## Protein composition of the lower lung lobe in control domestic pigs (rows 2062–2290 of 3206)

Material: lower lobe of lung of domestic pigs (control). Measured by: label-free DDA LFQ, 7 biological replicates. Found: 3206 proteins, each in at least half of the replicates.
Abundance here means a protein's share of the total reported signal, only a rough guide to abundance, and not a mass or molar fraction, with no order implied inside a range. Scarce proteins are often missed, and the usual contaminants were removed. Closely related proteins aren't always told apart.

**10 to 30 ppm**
AAMDC (mth938 domain-containing protein); ABCF1 (ATP-binding cassette sub-family F member 1); ABRACL (costars family protein ABRACL); ACAD8 (isobutyryl-CoA dehydrogenase, mitochondrial isoform X3); ACSL4 (long-chain-fatty-acid--CoA ligase 4 isoform X2); ACTR1B (beta-centractin); ADAM10 (Disintegrin and metalloproteinase domain-containing protein 10); AGO1 (protein argonaute-1 isoform X1); AGO2 (protein argonaute-2); ALDH1A3 (aldehyde dehydrogenase family 1 member A3); ANKRD44 (serine/threonine-protein phosphatase 6 regulatory ankyrin repeat subunit B isoform X8); ANXA13 (annexin A13 isoform X3); ASL (argininosuccinate lyase); ATP1B3 (sodium/potassium-transporting ATPase subunit beta-3 isoform X1); BIN2 (bridging integrator 2).
BRCC3 (lys-63-specific deubiquitinase BRCC36); C12H17orf49 (chromatin complexes subunit BAP18 isoform X2); C6 (complement component C6 precursor); C8A (complement component C8 alpha chain precursor); CADM1 (cell adhesion molecule 1); CARM1 (histone-arginine methyltransferase CARM1 isoform X3); CARS1 (cysteine--tRNA ligase, cytoplasmic isoform X1); CDC42BPB (serine/threonine-protein kinase MRCK beta isoform X3); CFD (Complement factor D); CHERP (calcium homeostasis endoplasmic reticulum protein isoform X2); CHID1 (chitinase domain-containing protein 1 precursor); CKAP5 (cytoskeleton-associated protein 5 isoform X4); CNOT1 (CCR4-NOT transcription complex subunit 1 isoform X6); COL4A5 (collagen alpha-5(IV) chain isoform X3); COPS7A (COP9 signalosome complex subunit 7a).
COX7A2L (cytochrome c oxidase subunit 7A-related protein, mitochondrial isoform X4); CPN2 (carboxypeptidase N subunit 2); CREG1 (protein CREG1 isoform X3); CRLF3 (cytokine receptor-like factor 3); CSTF2 (cleavage stimulation factor subunit 2 isoform X1); CTBP2 (C-terminal-binding protein 2 isoform X1); CUL2 (cullin-2); CUTA (protein CutA isoform X2); DAD1 (Dolichyl-diphosphooligosaccharide--protein glycosyltransferase subunit DAD1); DENND10 (protein FAM45A isoform X2); DHFR (dihydrofolate reductase isoform X1); DNAJB1 (dnaJ homolog subfamily B member 1); DNAJB4 (dnaJ homolog subfamily B member 4 isoform X1); DNAJC13 (dnaJ homolog subfamily C member 13 isoform X2); DST (dystonin isoform X1).
DYNLT1 (dynein light chain Tctex-type 1); ECH1 (delta(3,5)-Delta(2,4)-dienoyl-CoA isomerase, mitochondrial isoform X2); ECM1 (extracellular matrix protein 1 isoform X5); EDC4 (enhancer of mRNA-decapping protein 4); ELN (elastin precursor); ENOSF1 (mitochondrial enolase superfamily member 1 isoform X2); EPB41L1 (band 4.1-like protein 1 isoform X3); EPB42 (erythrocyte membrane protein band 4.2 isoform X3); EXOC1 (exocyst complex component 1 isoform X10); FAM114A1 (protein NOXP20); FAM162B (protein FAM162B); FES (tyrosine-protein kinase Fes/Fps isoform X2); FETUB (fetuin-B); FIP1L1 (pre-mRNA 3-end-processing factor FIP1 isoform X33); FKBP10 (peptidyl-prolyl cis-trans isomerase FKBP10 precursor).
FKBP9 (peptidyl-prolyl cis-trans isomerase FKBP9 precursor); FNBP1L (formin-binding protein 1-like isoform X4); FTL (ferritin light chain); G3BP2 (ras GTPase-activating protein-binding protein 2 isoform X2); GAA (lysosomal alpha-glucosidase); GAK (cyclin-G-associated kinase isoform X2); GAPVD1 (GTPase-activating protein and VPS9 domain-containing protein 1 isoform X14); GART (trifunctional purine biosynthetic protein adenosine-3); GATAD2B (transcriptional repressor p66-beta isoform X2); GBP2 (interferon-induced guanylate-binding protein 2); GIT2 (ARF GTPase-activating protein GIT2 isoform X2); GLYR1 (putative oxidoreductase GLYR1 isoform X1); GMFB (glia maturation factor beta isoform X1); GPHN (gephyrin isoform X20); GSK3B (glycogen synthase kinase-3 beta isoform X4).
GSTK1 (glutathione S-transferase kappa 1); GSTZ1 (maleylacetoacetate isomerase); H6PD (GDH/6PGL endoplasmic bifunctional protein isoform X3); HMBS (porphobilinogen deaminase isoform X2); HPCAL1 (Hippocalcin-like protein 1); IDE (insulin-degrading enzyme isoform X4); IFIT5 (interferon-induced protein with tetratricopeptide repeats 5); IKBIP (inhibitor of nuclear factor kappa-B kinase-interacting protein isoform X1); IKBKB (inhibitor of nuclear factor kappa-B kinase subunit beta isoform X2); ITGA6 (integrin alpha-6); ITGAV (integrin alpha-V isoform X3); KIF13B (kinesin-like protein KIF13B); LAMTOR2 (ragulator complex protein LAMTOR2); LAMTOR5 (Ragulator complex protein LAMTOR5); LDB3 (LIM domain-binding protein 3).
LGALSL (galectin-related protein isoform X2); LOC100522401 (WASH complex subunit 2A); LOC100522887 (caspase-13); LOC100621521 (ABI gene family member 3 isoform X2); LOC100623441 (sulfotransferase 1C4); LOC100739611 (proteoglycan 3 isoform X2); LOC110257335 (Golgi phosphoprotein 3); LUZP1 (leucine zipper protein 1); LYVE1 (lymphatic vessel endothelial hyaluronic acid receptor 1 isoform X2); LZTFL1 (leucine zipper transcription factor-like protein 1 isoform X2); MAGT1 (magnesium transporter protein 1); MAP1S (microtubule-associated protein 1S isoform X1); MAP2K1 (dual specificity mitogen-activated protein kinase kinase 1); MAP3K20 (mitogen-activated protein kinase kinase kinase MLT isoform X2); MCCC2 (methylcrotonoyl-CoA carboxylase beta chain, mitochondrial).
ME3 (NADP-dependent malic enzyme, mitochondrial); MFGE8 (lactadherin isoform X2); MGST3 (microsomal glutathione S-transferase 3 isoform X1); MICAL1 (F-actin-methionine sulfoxide oxidase MICAL1 isoform X4); MMS19 (MMS19 nucleotide excision repair protein homolog); MPI (mannose-6-phosphate isomerase); MRPS36 (28S ribosomal protein S36, mitochondrial); MSRB3 (methionine-R-sulfoxide reductase B3 isoform X2); MTREX (superkiller viralicidic activity 2-like 2); MYO1G (unconventional myosin-Ig isoform X3); NAE1 (NEDD8-activating enzyme E1 regulatory subunit); NAPG (gamma-soluble NSF attachment protein); NCKAP1L (nck-associated protein 1-like); NDUFA13 (NADH dehydrogenase 1 alpha subcomplex subunit 13); NDUFA8 (NADH dehydrogenase 1 alpha subcomplex subunit 8).
NDUFB9 (NADH dehydrogenase 1 beta subcomplex subunit 9); NDUFS2 (NADH dehydrogenase iron-sulfur protein 2, mitochondrial isoform X2); NDUFS5 (NADH dehydrogenase iron-sulfur protein 5); NEK7 (serine/threonine-protein kinase Nek7 isoform X1); NUDT9 (ADP-ribose pyrophosphatase, mitochondrial isoform X2); NUP133 (nuclear pore complex protein Nup133 isoform X1); OCIAD1 (OCIA domain-containing protein 1 isoform X1); OPTN (Optineurin); OSGEP (probable tRNA N6-adenosine threonylcarbamoyltransferase isoform X1); PABPN1 (polyadenylate-binding protein 2); PALM (Paralemmin-1); PCCA (Propionyl-CoA carboxylase alpha chain, mitochondrial); PDS5B (sister chromatid cohesion protein PDS5 homolog B isoform X7); PDXDC1 (pyridoxal-dependent decarboxylase domain-containing protein 1); PEX19 (peroxisomal biogenesis factor 19 isoform X2).
PHLDB1 (pleckstrin homology-like domain family B member 1 isoform X9); PI16 (peptidase inhibitor 16 precursor); PKN1 (serine/threonine-protein kinase N1 isoform X1); PLA2G4A (cytosolic phospholipase A2); PLAA (phospholipase A-2-activating protein isoform X1); PLD3 (phospholipase D3 isoform X1); PLXDC2 (plexin domain-containing protein 2); PNN (pinin); PNPO (pyridoxine-5-phosphate oxidase isoform X1); POLR2A (DNA-directed RNA polymerase II subunit RPB1); PON2 (serum paraoxonase/arylesterase 2 precursor); PPCS (phosphopantothenate--cysteine ligase isoform X1); PPP1R2 (protein phosphatase inhibitor 2); PPP1R9B (neurabin-2); PPP2R5A (serine/threonine-protein phosphatase 2A 56 kDa regulatory subunit alpha isoform).
PPP2R5E (serine/threonine-protein phosphatase 2A 56 kDa regulatory subunit epsilon isoform); PPP5C (serine/threonine-protein phosphatase 5); PPP6R1 (serine/threonine-protein phosphatase 6 regulatory subunit 1); PR39 (Antibacterial protein PR-39); PRKAA1 (5-AMP-activated protein kinase catalytic subunit alpha-1); PRPF31 (U4/U6 small nuclear ribonucleoprotein Prp31); PRPF6 (pre-mRNA-processing factor 6 isoform X2); PRPSAP1 (phosphoribosyl pyrophosphate synthase-associated protein 1 isoform X1); PRRC1 (protein PRRC1); PTPN12 (tyrosine-protein phosphatase non-receptor type 12 isoform X2); RAB21 (ras-related protein Rab-21); RANBP3 (ran-binding protein 3 isoform X12); RANGAP1 (ran GTPase-activating protein 1); RAPH1 (ras-associated and pleckstrin homology domains-containing protein 1); RASA1 (ras GTPase-activating protein 1 isoform X2).
RBP4 (Retinol-binding protein 4); RBPMS (RNA-binding protein with multiple splicing isoform X10); RENBP (N-acylglucosamine 2-epimerase); RER1 (protein RER1); RFX5 (DNA-binding protein RFX5 isoform X2); RGN (Regucalcin); RIPK3 (receptor-interacting serine/threonine-protein kinase 3); RPA3 (replication protein A 14 kDa subunit); RPL13A (60S ribosomal protein L13a isoform 1); RPL18 (60S ribosomal protein L18); RPL38 (60S ribosomal protein L38); RPL6 (Large ribosomal subunit protein eL6); RPS24 (40S ribosomal protein S24 isoform X5); RPS26 (Small ribosomal subunit protein eS26); S100A4 (protein S100-A4 isoform X2).
SAMM50 (sorting and assembly machinery component 50 homolog isoform X1); SARM1 (sterile alpha and TIR motif-containing protein 1); SBSPON (somatomedin-B and thrombospondin type-1 domain-containing protein); SCAMP1 (Secretory carrier-associated membrane protein 1); SCAMP2 (secretory carrier-associated membrane protein 2); SCAMP3 (secretory carrier-associated membrane protein 3); SCRN2 (secernin-2); SDHC (Succinate dehydrogenase cytochrome b560 subunit, mitochondrial); SEC11A (signal peptidase complex catalytic subunit SEC11A); SEC16A (protein transport protein Sec16A isoform X8); SH3KBP1 (SH3 domain-containing kinase-binding protein 1 isoform X8); SHANK3 (SH3 and multiple ankyrin repeat domains protein 3 isoform X2); SIN3A (paired amphipathic helix protein Sin3a); SLC3A2 (4F2 cell-surface antigen heavy chain); SLC44A2 (Choline transporter-like protein 2).
SNW1 (SNW domain-containing protein 1); SNX27 (sorting nexin-27 isoform X1); SPIN1 (spindlin-1); SPON1 (spondin-1); SPTLC1 (serine palmitoyltransferase 1 isoform X1); SRPRB (signal recognition particle receptor subunit beta); SSBP1 (single-stranded DNA-binding protein, mitochondrial isoform X3); STAM (signal transducing adapter molecule 1); STRN3 (striatin-3 isoform X5); STT3B (dolichyl-diphosphooligosaccharide--protein glycosyltransferase subunit STT3B); STX4 (syntaxin-4); TBL1XR1 (F-box-like/WD repeat-containing protein TBL1XR1 isoform X1); TBL2 (transducin beta-like protein 2); TFAM (Transcription factor A, mitochondrial); TIPRL (TIP41-like protein isoform X1).
TMED2 (transmembrane emp24 domain-containing protein 2); TMX3 (protein disulfide-isomerase TMX3 isoform X1); TNFAIP2 (tumor necrosis factor alpha-induced protein 2); TRAPPC3 (trafficking protein particle complex subunit 3); TRIM3 (tripartite motif-containing protein 3); TRMT112 (multifunctional methyltransferase subunit TRM112-like protein); TSC22D1 (TSC22 domain family protein 1 isoform X3); TSPO (Translocator protein); UAP1L1 (UDP-N-acetylhexosamine pyrophosphorylase-like protein 1); UBA3 (NEDD8-activating enzyme E1 catalytic subunit isoform X1); UFC1 (ubiquitin-fold modifier-conjugating enzyme 1); VAC14 (protein VAC14 homolog); VPS16 (vacuolar protein sorting-associated protein 16 homolog isoform X2); VPS28 (vacuolar protein sorting-associated protein 28 homolog); VPS35L (UPF0505 protein C16orf62 homolog isoform X2).
WDR5 (WD repeat-containing protein 5); WDR91 (WD repeat-containing protein 91 isoform X1); XRCC6 (X-ray repair cross-complementing protein 6 isoform X2); YES1 (tyrosine-protein kinase Yes).